# Subcellular localization map of proteins in human NCI-H322 lung adenocarcinoma cells (rows 1–419 of 3779)

NCI-H322 is a human lung adenocarcinoma cell line. The cells were fractionated by stepwise differential centrifugation, and the fractions were quantified by mass spectrometry with isobaric tags. Each protein was assigned to one of several broad compartments according to how closely its distribution across fractions matched that of marker proteins of known location.

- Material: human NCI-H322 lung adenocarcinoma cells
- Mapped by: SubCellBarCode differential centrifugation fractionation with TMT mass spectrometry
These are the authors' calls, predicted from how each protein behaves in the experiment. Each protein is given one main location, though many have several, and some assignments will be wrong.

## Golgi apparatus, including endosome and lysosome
- ABCA2 [Q9BZC7]
- ABCC10 [Q5T3U5]	annotated in UniProt as cell membrane and basolateral cell membrane
- ABCC2 [Q92887]	annotated in UniProt as apical cell membrane
- ABCG2 [Q9UNQ0]	annotated in UniProt as cell membrane and apical cell membrane
- ABHD17A [Q96GS6]
- ACP2 [P11117]
- ANGEL1 [Q9UNK9]
- AP1AR [Q63HQ0]
- ARFGAP1 [Q8N6T3]
- ARFRP1 [Q13795]
- ARL8A [Q96BM9]
- ARL8B [Q9NVJ2]
- ASPM [Q8IZT6]	annotated in UniProt as cytoplasm and cytoskeleton
- ATG9A [Q7Z3C6]
- ATL1 [Q8WXF7]
- ATL2 [Q8NHH9]	annotated in UniProt as endoplasmic reticulum
- ATL3 [Q6DD88]	annotated in UniProt as endoplasmic reticulum
- ATP11B [Q9Y2G3]
- ATP13A2 [Q9NQ11]
- ATP2C1 [P98194]
- ATP6V0A1 [Q93050]	annotated in UniProt as cytoplasmic vesicle and clathrin-coated vesicle membrane
- ATP6V0A2 [Q9Y487]
- ATP6V0D1 [P61421]
- ATP7B [P35670]
- ATP8A1 [Q9Y2Q0]
- ATP9A [O75110]
- ATP9B [O43861]
- B3GALT6 [Q96L58]
- B4GALT1 [P15291]
- B4GALT4 [O60513]
- B4GALT5 [O43286]
- B4GALT7 [Q9UBV7]
- BET1 [O15155]
- BET1L [Q9NYM9]
- BLZF1 [Q9H2G9]
- BTBD9 [Q96Q07]
- C1GALT1 [Q9NS00]
- C1GALT1C1 [Q96EU7]
- C2CD3 [Q4AC94]	annotated in UniProt as cytoplasm and cytoskeleton
- C6orf47 [O95873]
- CANT1 [Q8WVQ1]
- CCDC14 [Q49A88]	annotated in UniProt as cytoplasm and cytoskeleton
- CCDC61 [Q9Y6R9]	annotated in UniProt as cytoplasm and cytoskeleton
- CCDC77 [Q9BR77]
- CD63 [P08962]
- CDC6 [Q99741]	annotated in UniProt as nucleus and cytoplasm
- CHPF [Q8IZ52]
- CHPF2 [Q9P2E5]
- CHST14 [Q8NCH0]
- CHSY1 [Q86X52]
- CLCN3 [P51790]
- CLCN5 [P51795]
- CLCN7 [P51798]
- CPD [O75976]	annotated in UniProt as cell membrane
- DAGLB [Q8NCG7]	annotated in UniProt as cell membrane
- DHX30 [Q7L2E3]	annotated in UniProt as cytoplasm and mitochondrion
- DNAJC13 [O75165]
- DZIP3 [Q86Y13]	annotated in UniProt as cytoplasm
- EBAG9 [O00559]
- ECE1 [P42892]	annotated in UniProt as cell membrane
- ECT2 [Q9H8V3]	annotated in UniProt as nucleus and cytoplasm
- ENDOD1 [O94919]	annotated in UniProt as secreted
- ENTPD6 [O75354]
- ERGIC1 [Q969X5]
- ERGIC2 [Q96RQ1]
- ERGIC3 [Q9Y282]
- ESYT1 [Q9BSJ8]	annotated in UniProt as endoplasmic reticulum and cell membrane
- ESYT2 [A0FGR8]	annotated in UniProt as cell membrane and endoplasmic reticulum
- EXTL3 [O43909]
- FAM177A1 [Q8N128]
- FAM219A [Q8IW50]
- FAM219B [Q5XKK7]
- FAM3C [Q92520]	annotated in UniProt as secreted and cytoplasmic vesicle
- FBXW4 [P57775]
- FKRP [Q9H9S5]
- FRRS1 [Q6ZNA5]
- FTH1 [P02794]
- FUT8 [Q9BYC5]
- GALNT1 [Q10472]
- GALNT12 [Q8IXK2]
- GALNT2 [Q10471]
- GALNT6 [Q8NCL4]
- GALNT7 [Q86SF2]
- GDAP2 [Q9NXN4]
- GINM1 [Q9NU53]
- GLCE [O94923]
- GLG1 [Q92896]
- GLT8D1 [Q68CQ7]
- GOLGA2 [Q08379]
- GOLGA5 [Q8TBA6]
- GOLGB1 [Q14789]
- GOLIM4 [O00461]
- GOLM1 [Q8NBJ4]
- GOLT1B [Q9Y3E0]
- GORASP1 [Q9BQQ3]
- GORASP2 [Q9H8Y8]
- GOSR1 [O95249]
- GPR107 [Q5VW38]
- GPR108 [Q9NPR9]
- GPR180 [Q86V85]
- GRSF1 [Q12849]	annotated in UniProt as mitochondrion and cytoplasm
- GTPBP2 [Q9BX10]
- HERC2 [O95714]	annotated in UniProt as cytoplasm and cytoskeleton
- HGSNAT [Q68CP4]
- HS2ST1 [Q7LGA3]
- IGF2R [P11717]
- INPP5K [Q9BT40]	annotated in UniProt as endoplasmic reticulum and cytoplasm
- ITFG1 [Q8TB96]	annotated in UniProt as secreted and membrane
- ITM2B [Q9Y287]
- ITM2C [Q9NQX7]
- KDELR1 [P24390]
- KIAA0319L [Q8IZA0]
- KIAA2013 [Q8IYS2]
- KXD1 [Q9BQD3]
- LAMP1 [P11279]
- LAMP2 [P13473]
- LAMTOR1 [Q6IAA8]
- LAMTOR2 [Q9Y2Q5]
- LAMTOR3 [Q9UHA4]
- LAMTOR4 [Q0VGL1]
- LAMTOR5 [O43504]
- LDLR [P01130]
- LMAN1 [P49257]
- LMAN2 [Q12907]
- LMAN2L [Q9H0V9]
- LMBRD1 [Q9NUN5]
- LMBRD2 [Q68DH5]	annotated in UniProt as cell membrane
- LNPEP [Q9UIQ6]	annotated in UniProt as cell membrane and secreted
- LRP1 [Q07954]
- LSM14A [Q8ND56]	annotated in UniProt as cytoplasm and p-body
- LYSMD3 [Q7Z3D4]
- M6PR [P20645]
- MAN1A1 [P33908]
- MAN1A2 [O60476]
- MAN1B1 [Q9UKM7]	annotated in UniProt as endoplasmic reticulum
- MAN2A1 [Q16706]
- MANEA [Q5SRI9]
- MANEAL [Q5VSG8]
- MCOLN1 [Q9GZU1]
- MDK [P21741]	annotated in UniProt as secreted
- MFSD1 [Q9H3U5]
- MFSD5 [Q6N075]	annotated in UniProt as cell membrane
- MFSD8 [Q8NHS3]
- MGAT1 [P26572]
- MGAT2 [Q10469]
- MGAT4B [Q9UQ53]
- MGAT5 [Q09328]
- MIB1 [Q86YT6]	annotated in UniProt as cytoplasm and cytoskeleton
- MYCBP2 [O75592]	annotated in UniProt as nucleus and cell projection
- NBR1 [Q14596]
- NDFIP1 [Q9BT67]
- NDFIP2 [Q9NV92]
- NDST1 [P52848]
- NEURL4 [Q96JN8]	annotated in UniProt as cytoplasm and cytoskeleton
- NIPA2 [Q8N8Q9]
- NPC1 [O15118]
- NSF [P46459]	annotated in UniProt as cytoplasm
- NTN1 [O95631]	annotated in UniProt as secreted and cytoplasm
- OSBPL11 [Q9BXB4]
- OSTM1 [Q86WC4]
- PCM1 [Q15154]	annotated in UniProt as cytoplasm and cytoskeleton
- PI4K2A [Q9BTU6]
- PI4K2B [Q8TCG2]
- PIGG [Q5H8A4]	annotated in UniProt as endoplasmic reticulum
- PLD1 [Q13393]
- PLIN2 [Q99541]
- POMGNT1 [Q8WZA1]
- PPM1L [Q5SGD2]
- PSEN2 [P49810]
- PTPRJ [Q12913]	annotated in UniProt as cell membrane and cell projection
- QSOX2 [Q6ZRP7]
- RAB14 [P61106]
- RAB17 [Q9H0T7]
- RAB1A [P62820]
- RAB1B [Q9H0U4]	annotated in UniProt as cytoplasm and membrane
- RAB2A [P61019]
- RAB2B [Q8WUD1]
- RAB30 [Q15771]
- RAB43 [Q86YS6]
- RAB4A [P20338]
- RAB6A [P20340]
- RAB6B [Q9NRW1]
- RAB7A [P51149]
- RAB9A [P51151]
- RABAC1 [Q9UI14]
- REEP3 [Q6NUK4]	annotated in UniProt as endoplasmic reticulum
- REEP4 [Q9H6H4]	annotated in UniProt as endoplasmic reticulum
- REEP5 [Q00765]	annotated in UniProt as endoplasmic reticulum and sarcoplasmic reticulum membrane
- REEP6 [Q96HR9]	annotated in UniProt as endoplasmic reticulum and cytoplasmic vesicle
- RER1 [O15258]
- RNF13 [O43567]
- RNF149 [Q8NC42]
- RNF167 [Q9H6Y7]
- RNFT1 [Q5M7Z0]	annotated in UniProt as endoplasmic reticulum
- RPL23 [P62829]	annotated in UniProt as cytoplasm
- RPS27 [P42677]	annotated in UniProt as cytoplasm and nucleus
- RPS27L [Q71UM5]
- RTN1 [Q16799]
- RTN3 [O95197]
- RTN4 [Q9NQC3]	annotated in UniProt as endoplasmic reticulum and cell membrane
- RUFY1 [Q96T51]
- RUFY2 [Q8WXA3]	annotated in UniProt as nucleus
- SCAMP1 [O15126]
- SCAMP2 [O15127]
- SCAMP3 [O14828]
- SCARB2 [Q14108]
- SCFD1 [Q8WVM8]
- SEC22A [Q96IW7]	annotated in UniProt as endoplasmic reticulum
- SEMA3C [Q99985]	annotated in UniProt as secreted
- SERINC1 [Q9NRX5]	annotated in UniProt as endoplasmic reticulum
- SERINC3 [Q13530]
- SFT2D3 [Q587I9]
- SGMS1 [Q86VZ5]
- SLC12A4 [Q9UP95]	annotated in UniProt as cell membrane
- SLC12A9 [Q9BXP2]
- SLC15A4 [Q8N697]
- SLC16A2 [P36021]	annotated in UniProt as cell membrane and apical cell membrane
- SLC18B1 [Q6NT16]	annotated in UniProt as cytoplasmic vesicle and secretory vesicle membrane
- SLC1A1 [P43005]
- SLC20A2 [Q08357]	annotated in UniProt as cell membrane and apical cell membrane
- SLC2A8 [Q9NY64]	annotated in UniProt as cell membrane and cytoplasmic vesicle membrane
- SLC30A5 [Q8TAD4]
- SLC30A6 [Q6NXT4]
- SLC30A7 [Q8NEW0]
- SLC31A1 [O15431]
- SLC35A1 [P78382]
- SLC35A2 [P78381]
- SLC35A5 [Q9BS91]
- SLC35B2 [Q8TB61]
- SLC35E1 [Q96K37]
- SLC35F6 [Q8N357]
- SLC36A1 [Q7Z2H8]
- SLC38A10 [Q9HBR0]
- SLC38A9 [Q8NBW4]
- SLC39A1 [Q9NY26]	annotated in UniProt as cell membrane and endoplasmic reticulum
- SLC9A6 [Q92581]
- SLIT2 [O94813]	annotated in UniProt as secreted
- SNX11 [Q9Y5W9]
- SNX13 [Q9Y5W8]
- SNX14 [Q9Y5W7]
- SNX4 [O95219]
- SORL1 [Q92673]
- SORT1 [Q99523]
- SPICE1 [Q8N0Z3]	annotated in UniProt as cytoplasm and cytoskeleton
- SPNS1 [Q9H2V7]
- SPRY1 [O43609]	annotated in UniProt as cytoplasm and membrane
- SPRYD3 [Q8NCJ5]
- SPRYD7 [Q5W111]
- STARD3 [Q14849]
- STARD3NL [O95772]
- STK11IP [Q8N1F8]	annotated in UniProt as cytoplasm
- STOM [P27105]	annotated in UniProt as cell membrane and cytoplasm
- STX10 [O60499]
- STX12 [Q86Y82]
- STX16 [O14662]
- STX5 [Q13190]
- STX6 [O43752]
- STX7 [O15400]
- STX8 [Q9UNK0]
- SYNGR1 [O43759]	annotated in UniProt as cytoplasmic vesicle and secretory vesicle
- SYNGR2 [O43760]	annotated in UniProt as cytoplasmic vesicle membrane and cytoplasmic vesicle
- SYPL1 [Q16563]	annotated in UniProt as cytoplasmic vesicle membrane and melanosome
- TBC1D31 [Q96DN5]	annotated in UniProt as cytoplasm and cytoskeleton
- TEX2 [Q8IWB9]	annotated in UniProt as endoplasmic reticulum and nucleus
- TFRC [P02786]	annotated in UniProt as cell membrane and melanosome
- TGOLN2 [O43493]
- TM7SF3 [Q9NS93]	annotated in UniProt as cell membrane
- TM9SF2 [Q99805]
- TM9SF3 [Q9HD45]
- TM9SF4 [Q92544]
- TMED2 [Q15363]
- TMED4 [Q7Z7H5]	annotated in UniProt as endoplasmic reticulum
- TMED9 [Q9BVK6]
- TMEM106B [Q9NUM4]
- TMEM106C [Q9BVX2]	annotated in UniProt as endoplasmic reticulum and membrane
- TMEM115 [Q12893]
- TMEM165 [Q9HC07]
- TMEM167A [Q8TBQ9]
- TMEM168 [Q9H0V1]	annotated in UniProt as nucleus
- TMEM175 [Q9BSA9]
- TMEM179B [Q7Z7N9]
- TMEM181 [Q9P2C4]
- TMEM184C [Q9NVA4]
- TMEM192 [Q8IY95]
- TMEM30A [Q9NV96]
- TMEM63A [O94886]
- TMEM87A [Q8NBN3]
- TMEM87B [Q96K49]
- TMEM9 [Q9P0T7]
- TMF1 [P82094]
- TPRA1 [Q86W33]
- TRIM14 [Q14142]	annotated in UniProt as mitochondrion and cytoplasmic vesicle
- TSPAN3 [O60637]
- TSPAN4 [O14817]	annotated in UniProt as cell membrane
- TSPAN6 [O43657]
- TTC3 [P53804]
- TTYH3 [Q9C0H2]	annotated in UniProt as cell membrane
- UBIAD1 [Q9Y5Z9]
- USP12 [O75317]	annotated in UniProt as nucleus and cytoplasm
- UXS1 [Q8NBZ7]
- VAMP3 [Q15836]
- VAMP4 [O75379]
- VAMP7 [P51809]
- VAMP8 [Q9BV40]
- VTI1A [Q96AJ9]
- VTI1B [Q9UEU0]
- WDFY1 [Q8IWB7]
- WHR1 [P49842]	annotated in UniProt as nucleus and cytoplasm
- WWP1 [Q9H0M0]	annotated in UniProt as cytoplasm and cell membrane
- WWP2 [O00308]	annotated in UniProt as nucleus
- XYLT2 [Q9H1B5]
- YIF1A [O95070]
- YIF1B [Q5BJH7]
- YIPF1 [Q9Y548]
- YIPF2 [Q9BWQ6]
- YIPF3 [Q9GZM5]
- YIPF4 [Q9BSR8]
- YIPF5 [Q969M3]
- YIPF6 [Q96EC8]
- ZC3HAV1 [Q7Z2W4]	annotated in UniProt as cytoplasm and nucleus
- ZDHHC13 [Q8IUH4]
- ZDHHC3 [Q9NYG2]
- ZFPL1 [O95159]

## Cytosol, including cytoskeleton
- AAR2 [Q9Y312]
- AASDH [Q4L235]
- ABCF1 [Q8NE71]
- ABI1 [Q8IZP0]
- ABI2 [Q9NYB9]
- ABTB2 [Q8N961]
- ACACA [Q13085]
- ACADL [P28330]	annotated in UniProt as mitochondrion
- ACLY [P53396]
- ACTG1 [P63261]
- ACTN1 [P12814]
- ACTR1B [P42025]
- ACTR3 [P61158]
- ACTR3B [Q9P1U1]
- ACYP2 [P14621]
- ADAT1 [Q9BUB4]
- ADAT2 [Q7Z6V5]
- ADAT3 [Q96EY9]
- ADD1 [P35611]
- ADRM1 [Q16186]
- AFTPH [Q6ULP2]
- AHCYL2 [Q96HN2]
- AHI1 [Q8N157]
- AHSA1 [O95433]
- AKAP12 [Q02952]
- AKAP13 [Q12802]
- AKT1S1 [Q96B36]
- ALDH2 [P05091]	annotated in UniProt as mitochondrion
- ALG13 [Q9NP73]	annotated in UniProt as endoplasmic reticulum
- ALKBH1 [Q13686]	annotated in UniProt as nucleus and mitochondrion
- ALMS1 [Q8TCU4]
- ALS2 [Q96Q42]
- ANAPC4 [Q9UJX5]	annotated in UniProt as nucleus
- ANAPC5 [Q9UJX4]
- ANKHD1 [Q8IWZ3]
- ANKRD10 [Q9NXR5]
- ANKRD28 [O15084]
- ANKRD44 [Q8N8A2]
- ANKRD50 [Q9ULJ7]	annotated in UniProt as endosome
- ANP32A [P39687]
- ANP32B [Q92688]
- ANXA6 [P08133]
- ANXA7 [P20073]
- AP1B1 [Q10567]
- AP1G1 [O43747]
- AP1G2 [O75843]
- AP1S1 [P61966]
- AP3B1 [O00203]
- AP3D1 [O14617]
- AP3M1 [Q9Y2T2]
- AP3S1 [Q92572]
- AP4B1 [Q9Y6B7]	annotated in UniProt as Golgi
- AP4E1 [Q9UPM8]	annotated in UniProt as Golgi
- AP4S1 [Q9Y587]	annotated in UniProt as Golgi
- AP5B1 [Q2VPB7]
- AP5M1 [Q9H0R1]
- AP5Z1 [O43299]
- APBA2 [Q99767]
- APBA3 [O96018]
- APEX2 [Q9UBZ4]
- APPL1 [Q9UKG1]
- APPL2 [Q8NEU8]
- ARAF [P10398]
- ARAP1 [Q96P48]
- ARCN1 [P48444]
- ARF6 [P62330]
- ARFGEF2 [Q9Y6D5]
- ARHGAP1 [Q07960]
- ARHGAP18 [Q8N392]
- ARHGAP32 [A7KAX9]
- ARHGEF11 [O15085]
- ARHGEF12 [Q9NZN5]
- ARHGEF16 [Q5VV41]
- ARIH1 [Q9Y4X5]
- ARL2 [P36404]
- ARMC9 [Q7Z3E5]
- ARPC1A [Q92747]
- ARPC1B [O15143]
- ARPC5L [Q9BPX5]
- ARRB1 [P49407]
- ASAP3 [Q8TDY4]
- ASB1 [Q9Y576]
- ASNSD1 [Q9NWL6]
- ATE1 [O95260]
- ATG13 [O75143]
- ATG2A [Q2TAZ0]	annotated in UniProt as preautophagosomal structure membrane and lipid droplet
- ATP6V1A [P38606]
- ATP6V1B2 [P21281]
- ATP6V1D [Q9Y5K8]
- ATP6V1E1 [P36543]
- ATP6V1F [Q16864]
- ATP6V1H [Q9UI12]
- ATXN10 [Q9UBB4]
- AVL9 [Q8NBF6]	annotated in UniProt as recycling endosome and membrane
- AXIN1 [O15169]
- AZIN1 [O14977]	annotated in UniProt as nucleus

Nucleolar ribosome-biogenesis factors such as NOP2, RSL1D1 and TEX10 group in the nucleolus class, and mitochondrial enzymes such as CPT2, PCCB and FDXR in the matrix. Some proteins of the secretory and endocytic route, including the transferrin receptor and reticulon-3, fall in the Golgi/endosome/lysosome class, reflecting how these membranes co-sediment.